## RNA polymerase II associated protein 1 (RPAP1) in Gallus gallus

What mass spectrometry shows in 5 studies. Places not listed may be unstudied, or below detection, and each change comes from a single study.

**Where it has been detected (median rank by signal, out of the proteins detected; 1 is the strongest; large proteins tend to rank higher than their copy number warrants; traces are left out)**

  DT40 cells — rank 1700 of 4100 (1 study)
  midbrain — rank 2600 of 5800 (1 study)
  bursa of Fabricius (Gallus gallus with Reticuloendotheliosis virus) — rank 2700 of 5600 (1 study)
  chondrogenic micromass culture — rank 3600 of 5900 (1 study)
  brain — rank 4200 of 6300 (1 study)

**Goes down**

  day 15 vs day 1 of chondrogenic culture — chondrogenic micromass cultures from chicken embryonic limb bud chondroprogenitor cells — 1.8× (n=3)